# Homo sapiens MAGOHB – Protein mago nashi homolog 2 (entries 1 to 242 of 485)

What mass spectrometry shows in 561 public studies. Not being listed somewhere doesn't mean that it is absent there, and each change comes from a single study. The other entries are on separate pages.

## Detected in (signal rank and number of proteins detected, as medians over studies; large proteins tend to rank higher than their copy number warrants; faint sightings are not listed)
* OV231 cells	rank 120 of 7200 (1 study)
* OV81.2 cells	rank 190 of 7200 (1 study)
* PEO1 cells	rank 230 of 6300 (1 study)
* CD8+ CAR-T cells	rank 270 of 6400 (1 study)
* HSC-6 cells	rank 220 of 3200 (1 study)
* mammary xenograft tumor (Homo sapiens with Mus musculus)	rank 390 of 8100 (1 study)
* Flp-In T-REx 293 cells	rank 390 of 8300 (1 study)
* SK-N-BE(2)-C cells	rank 300 of 4700 (1 study)
* SCaBER cells	rank 330 of 5400 (1 study)
* NT2 cells	rank 360 of 6100 (2 studies, 280 to 440)
* PANC-1 cells	rank 380 of 6600 (5 studies, 220 to 940)
* lymphoma cell lines	rank 450 of 9100 (1 study)
* trophectoderm-like cells	rank 440 of 8600 (1 study)
* neural progenitor cells	rank 350 of 4400 (2 studies, 220 to 480)
* peripheral blood leukocytes	rank 350 of 4100 (1 study)
* SCC-25 cells	rank 330 of 3300 (1 study)
* HMC3 cells	rank 550 of 8200 (1 study)
* cerebral organoids	rank 500 of 5800 (4 studies, 370 to 2000)
* ChiPS4 cells	rank 440 of 3900 (1 study)
* peripheral blood AML blasts	rank 540 of 5500 (1 study)
* HEK293 Flp-In cells	rank 670 of 8400 (1 study)
* induced pluripotent stem cells	rank 650 of 7700 (11 studies, middle half 550 to 830)
* colon cancer cells	rank 590 of 6100 (1 study)
* THP-1 cells (Homo sapiens with Semliki Forest virus)	rank 530 of 4900 (1 study)
* SeAx cells	rank 450 of 3500 (1 study)
* teratoma	rank 450 of 3400 (1 study)
* pluripotent stem cells	rank 590 of 5600 (1 study)
* adrenal gland	rank 640 of 6300 (1 study)
* HT-29 cells	rank 770 of 9100 (3 studies, 700 to 1100)
* SH-SY5Y cells	rank 760 of 8700 (5 studies, 380 to 1800)
* NT2-D1 cells	rank 580 of 5000 (1 study)
* A375 cells	rank 600 of 5200 (9 studies, middle half 470 to 730)
* iPS cells	rank 480 of 3400 (3 studies, 250 to 850)
* OVCAR-3 cells	rank 710 of 7300 (3 studies, 180 to 1300)
* SK-HEP-1 cells	rank 510 of 3600 (1 study)
* Huh7 xenograft tumor (Homo sapiens with Mus musculus)	rank 560 of 4400 (1 study)
* A2780 cells	rank 740 of 7600 (2 studies, 630 to 850)
* Jurkat cells	rank 520 of 3700 (9 studies, middle half 410 to 670)
* HEK293 cells	rank 570 of 4300 (23 studies, middle half 350 to 750)
* KARPAS-45 cells	rank 500 of 3400 (1 study)
* CCRF-CEM cells	rank 530 of 3600 (1 study)
* naive T cells	rank 650 of 5400 (1 study)
* AML blasts	rank 630 of 5000 (1 study)
* memory T cells	rank 670 of 5500 (1 study)
* Panc 10.05 cells	rank 670 of 5500 (1 study)
* CD4+ T cells	rank 800 of 7700 (3 studies, 330 to 1600)
* embryonic stem cells	rank 760 of 6900 (5 studies, 470 to 2800)
* T-REx-293 cells	rank 770 of 7100 (2 studies, 640 to 890)
* fibroblasts (Homo sapiens with Human betaherpesvirus 5)	rank 760 of 6900 (1 study)
* U2OS cells	rank 630 of 4700 (13 studies, middle half 530 to 700)
* P12-ICHIKAWA cells	rank 540 of 3300 (1 study)
* glioblastoma primary cells	rank 520 of 3200 (1 study)
* NCI-H660 cells	rank 910 of 9500 (1 study)
* SEM cells	rank 850 of 8100 (1 study)
* SUP-T1 cells	rank 490 of 2700 (2 studies, 300 to 690)
* Huh7 cells	rank 810 of 7200 (5 studies, 260 to 4300)
* AGS cells	rank 690 of 5300 (3 studies, 690 to 1100)
* HPB-ALL cells	rank 550 of 3200 (1 study)
* 2102Ep cells	rank 550 of 3200 (1 study)
* LM3 cells	rank 710 of 5300 (1 study)
* PSN1 cells	rank 930 of 8900 (1 study)
* SK-MEL-239 cells	rank 680 of 4700 (1 study)
* CuFi-5 cells	rank 600 of 3700 (1 study)
* H441 cells	rank 870 of 7600 (1 study)
* HPAF-II cells	rank 440 of 1900 (1 study)
* PEER cells	rank 590 of 3400 (1 study)
* K562 cells	rank 750 of 5600 (13 studies, middle half 660 to 1500)
* SK-N-BE(2) cells (Homo sapiens with Human alphaherpesvirus 3)	rank 760 of 5600 (1 study)
* ALL-SIL cells	rank 590 of 3300 (1 study)
* MDA-MB-415 cells	rank 660 of 4000 (1 study)
* CD34+ bone marrow cells	rank 660 of 4100 (1 study)
* Ramos cells	rank 700 of 4500 (3 studies, 700 to 1100)
* LOUCY cells	rank 640 of 3600 (1 study)
* T24 cells	rank 860 of 6400 (2 studies, 780 to 940)
* AMO-1 cells	rank 780 of 5300 (1 study)
* glioblastoma stem cells	rank 630 of 3400 (1 study)
* SUM159PT cells	rank 810 of 5500 (3 studies, 400 to 2800)
* SK-N-BE(2) cells	rank 820 of 5600 (1 study)
* jejunal enterocytes	rank 870 of 6200 (1 study)
* peripheral blood leukemia cells	rank 840 of 5700 (2 studies, 770 to 910)
* NCI-H1650 cells	rank 640 of 3300 (1 study)
* cortical organoids	rank 790 of 4900 (3 studies, 460 to 810)
* AC16 cells	rank 900 of 6500 (2 studies, 480 to 1300)
* melanoma	rank 780 of 4800 (1 study)
* colorectal cancer organoids	rank 890 of 6200 (3 studies, 620 to 1100)
* cerebellar cortex	rank 320 of 790 (1 study)
* SU.86.86 cells	rank 1000 of 7900 (1 study)
* BT-474 cells	rank 890 of 6100 (3 studies, 440 to 1400)
* BT-549 cells	rank 900 of 6100 (2 studies, 840 to 960)
* KYSE-270 cells	rank 1100 of 8300 (1 study)
* A549-ACE2 cells	rank 840 of 5100 (1 study)
* hESC-derived organoids	rank 990 of 7200 (1 study)
* A549-ACE2 cells (Homo sapiens with Severe acute respiratory syndrome coronavirus 2)	rank 840 of 5200 (1 study)
* MOLT-16 cells	rank 680 of 3400 (1 study)
* placenta barrier model	rank 990 of 7000 (1 study)
* NCI-H2030 cells	rank 840 of 5000 (1 study)
* MDA-MB-468 cells	rank 870 of 5400 (2 studies, 770 to 980)
* HFFF-TERT fibroblasts (Homo sapiens with human cytomegalovirus)	rank 910 of 5800 (1 study)
* MIA PaCa-2 cells	rank 860 of 5200 (8 studies, middle half 460 to 1000)
* HEK293T cells	rank 920 of 5800 (23 studies, middle half 480 to 1300)
* HepG2 cells	rank 1000 of 7000 (10 studies, middle half 830 to 1400)
* iPSC-derived podocytes	rank 710 of 3400 (1 study)
* HCT116 cells	rank 820 of 4400 (16 studies, middle half 750 to 980)
* proximal tubular epithelial cells	rank 980 of 6400 (1 study)
* kidney organoids	rank 770 of 3800 (2 studies, 340 to 1200)
* SW480 cells	rank 850 of 4600 (4 studies, 560 to 930)
* COR-L24 cells	rank 1200 of 8500 (1 study)
* HSB-2 cells	rank 730 of 3300 (1 study)
* MCF7 cells	rank 820 of 4200 (15 studies, middle half 730 to 970)
* Ewing sarcoma cells	rank 1100 of 7300 (1 study)
* ovarian tumor	rank 1100 of 7300 (1 study)
* C1R cells	rank 620 of 2200 (1 study)
* PC-3 and PC-3M cells	rank 670 of 2600 (1 study)
* cervical squamous cell carcinoma cells	rank 1000 of 6300 (1 study)
* SW620 cells	rank 670 of 2600 (3 studies, 520 to 750)
* SKOV3-IP1 cells	rank 1100 of 6300 (1 study)
* Huh1 cells	rank 1000 of 5900 (2 studies, 900 to 1100)
* OMM2.3 cells	rank 760 of 3300 (1 study)
* RKO cells	rank 830 of 3900 (6 studies, 370 to 1400)
* RCC4 cells	rank 1100 of 6300 (1 study)
* C3A cells	rank 790 of 3400 (1 study)
* Mast97 cells	rank 1300 of 8700 (1 study)
* pancreatic stellate cells	rank 880 of 4200 (1 study)
* 1411H cells	rank 620 of 2100 (1 study)
* LNCaP cells	rank 980 of 5300 (4 studies, 580 to 2100)
* Caki-1 cells	rank 790 of 3400 (1 study)
* BEAS-2B cells	rank 980 of 5100 (2 studies, 660 to 1300)
* SK-OV-3 cells	rank 860 of 3900 (2 studies, 770 to 940)
* SW480 and SW620 cells	rank 840 of 3700 (1 study)
* pancreatic ductal adenocarcinoma xenograft (Homo sapiens with Mus musculus)	rank 740 of 2800 (1 study)
* MDA-MB-231 cells	rank 960 of 4700 (13 studies, middle half 880 to 1200)
* A549 cells (Homo sapiens with Severe acute respiratory syndrome coronavirus 2)	rank 940 of 4500 (3 studies, 860 to 1400)
* embryoid bodies	rank 960 of 4700 (1 study)
* A549 cells	rank 1100 of 6100 (17 studies, middle half 810 to 1200)
* TT cells	rank 1300 of 8100 (1 study)
* fibroblasts	rank 1200 of 6800 (3 studies, 690 to 2600)
* adipose tissue mast cells	rank 780 of 3000 (1 study)
* melanoma tumor	rank 750 of 2700 (1 study)
* MD55A3 cells	rank 1300 of 7700 (1 study)
* umbilical cord blood	rank 670 of 2200 (1 study)
* bone marrow	rank 640 of 1900 (1 study)
* HaCaT cells	rank 920 of 3900 (5 studies, 150 to 1700)
* BT-20 cells	rank 1100 of 6000 (2 studies, 1100 to 1200)
* jejunal enteroids	rank 1200 of 6700 (1 study)
* pancreatic duct-like organoids	rank 960 of 4200 (1 study)
* OKF6/TERT1 cells	rank 950 of 4100 (1 study)
* neural stem cell spheroids	rank 760 of 2600 (1 study)
* BeWo b30 cells	rank 940 of 4000 (1 study)
* medial ganglionic eminence	rank 410 of 760 (1 study)
* keratinocytes	rank 940 of 4000 (5 studies, 910 to 1400)
* MelJuSo cells	rank 1100 of 5000 (2 studies, 460 to 1700)
* HUVEC	rank 1200 of 6800 (2 studies, 720 to 1800)
* HCC1937 cells	rank 970 of 4100 (1 study)
* CD8+ T cells	rank 780 of 2600 (1 study)
* SW1463 cells	rank 1400 of 8600 (1 study)
* lung microvascular endothelial cells	rank 1000 of 4600 (1 study)
* H4 cells	rank 1100 of 5100 (1 study)
* A549 cells (Homo sapiens with Influenza A virus)	rank 1200 of 5600 (3 studies, 1100 to 1500)
* MM.1S cells	rank 1100 of 5400 (3 studies, 850 to 2100)
* cholangiocytes	rank 1300 of 7500 (1 study)
* endothelial cells	rank 800 of 2700 (2 studies, 480 to 1100)
* skin mast cells	rank 840 of 2900 (1 study)
* DLD-1 cells	rank 960 of 3800 (6 studies, 640 to 2300)
* WPMY-1 cells	rank 870 of 3100 (1 study)
* MAST109 cells	rank 1500 of 8700 (1 study)
* fibroblasts (Homo sapiens with human cytomegalovirus)	rank 1300 of 6600 (1 study)
* MEL202 R625G-DEG cells	rank 1400 of 7900 (1 study)
* iPSC-derived neurons	rank 1200 of 5600 (2 studies, 720 to 1700)
* valve interstitial cells	rank 1400 of 7600 (1 study)
* ACHN cells	rank 930 of 3400 (1 study)
* myotubes	rank 1100 of 4800 (1 study)
* dental pulp stem cells	rank 1100 of 4400 (1 study)
* SW48 cells	rank 930 of 3400 (1 study)
* PC-3 cells	rank 1200 of 5400 (4 studies, 300 to 1300)
* bone marrow plasma cells	rank 1100 of 4900 (2 studies, 930 to 1400)
* PeTa cells	rank 980 of 3700 (1 study)
* HMEC-1 cells	rank 940 of 3300 (1 study)
* 786-O cells	rank 760 of 2200 (1 study)
* thymus	rank 900 of 3100 (1 study)
* gingival fibroblasts (Homo sapiens with Human alphaherpesvirus 1)	rank 1200 of 5200 (1 study)
* KCNR cells	rank 1500 of 8700 (1 study)
* pancreatic cancer cells	rank 1300 of 6300 (1 study)
* THP-1 macrophages (Homo sapiens with Vaccinia virus)	rank 1400 of 7200 (1 study)
* ECRF24 cells	rank 950 of 3300 (1 study)
* LS174T cells	rank 980 of 3500 (1 study)
* jejunal mucosa	rank 1300 of 6400 (1 study)
* microglia	rank 1400 of 7200 (1 study)
* HFF-1 cells (Homo sapiens with Monkeypox virus)	rank 920 of 3000 (1 study)
* EA.hy926 cells	rank 1500 of 7900 (2 studies, 1100 to 1900)
* spinal cord	rank 480 of 820 (1 study)
* dermal fibroblasts	rank 1400 of 6400 (3 studies, 1200 to 2300)
* THP-1 macrophages	rank 1300 of 5500 (3 studies, 860 to 1800)
* ARPE-19 cells	rank 1400 of 6600 (2 studies, 1200 to 1600)
* A549 cells (Homo sapiens with Simian adenovirus Y25 with Severe acute respiratory syndrome coronavirus 2)	rank 1400 of 6400 (1 study)
* urothelial tumoroids	rank 1100 of 3800 (1 study)
* nasal mucosa	rank 1100 of 4000 (1 study)
* HFF-1 cells	rank 1300 of 5400 (3 studies, 870 to 1500)
* H4 neuroglioma cells	rank 1000 of 3500 (1 study)
* MCF10A cells	rank 1300 of 5200 (6 studies, 800 to 1600)
* brainstem organoids	rank 950 of 3000 (1 study)
* RPTEC/TERT1 cells	rank 1000 of 3300 (2 studies, 880 to 1200)
* Caki-2 cells	rank 1000 of 3300 (1 study)
* SUIT-2 cells	rank 820 of 2100 (1 study)
* iPSC-derived retinal pigment epithelium	rank 1600 of 7600 (1 study)
* differentiated neural progenitor cells	rank 1400 of 5900 (1 study)
* hepatic progenitor cells	rank 1000 of 3400 (1 study)
* hepatocyte-like cells	rank 1000 of 3300 (1 study)
* brain microvascular endothelial cells	rank 1500 of 6500 (2 studies, 1300 to 1600)
* SW1990 cells	rank 1500 of 7000 (1 study)
* iPSC-derived cortical neurons	rank 1400 of 5500 (2 studies, 740 to 2000)
* H1944 cells	rank 960 of 2700 (1 study)
* urothelial tumor cells	rank 1100 of 3700 (1 study)
* cerebellar white matter	rank 560 of 890 (1 study)
* MRC-5 cells	rank 1300 of 4700 (2 studies, 420 to 2200)
* bronchial epithelial cells	rank 1200 of 3700 (1 study)
* H1792 cells	rank 1000 of 2900 (1 study)
* striatum	rank 550 of 840 (1 study)
* HPAC cells	rank 1200 of 4100 (2 studies, 940 to 1500)
* urothelial cells (Homo sapiens with BK polyomavirus)	rank 1700 of 7500 (1 study)
* stem cell-derived cardiomyocyte aggregates	rank 1200 of 4000 (1 study)
* iPSC-derived midbrain dopaminergic neurons	rank 1600 of 6800 (2 studies, 470 to 2800)
* rectal cancer	rank 1200 of 4000 (1 study)
* low-grade serous ovarian carcinoma cell lines	rank 1500 of 5500 (1 study)
* thyroid gland	rank 1300 of 4100 (2 studies, 1200 to 1400)
* macrophages	rank 1200 of 3900 (1 study)
* trophectoderm stem cells	rank 1100 of 3000 (1 study)
* Hs 766T cells	rank 910 of 2100 (1 study)
* skin organoid epidermis	rank 1700 of 7100 (1 study)
* U251 cells	rank 1500 of 5400 (1 study)
* neuroblastoma cells	rank 1200 of 3800 (1 study)
* RPE-1 cells	rank 950 of 2200 (2 studies, 800 to 1100)
* Hs 578T cells	rank 1500 of 5600 (2 studies, 1200 to 1800)
* HFFF-TERT fibroblasts (Homo sapiens with Vaccinia virus)	rank 1700 of 6900 (2 studies, 1200 to 2100)
* Capan-2 cells	rank 960 of 2200 (1 study)
* triple-negative breast cancer cells	rank 970 of 2300 (1 study)
* CFPAC-1 cells	rank 930 of 2100 (1 study)
* C-33 A cells	rank 760 of 1400 (1 study)
* N/TERT keratinocytes	rank 1400 of 4700 (1 study)
* HFFF-TERT fibroblasts	rank 1700 of 6900 (2 studies, 1200 to 2200)
* SK-MEL-28 cells	rank 1200 of 3100 (1 study)
* induced neurons	rank 1800 of 7600 (3 studies, 770 to 2600)
* HFF-1 cells (Homo sapiens with Human betaherpesvirus 5)	rank 1500 of 5100 (1 study)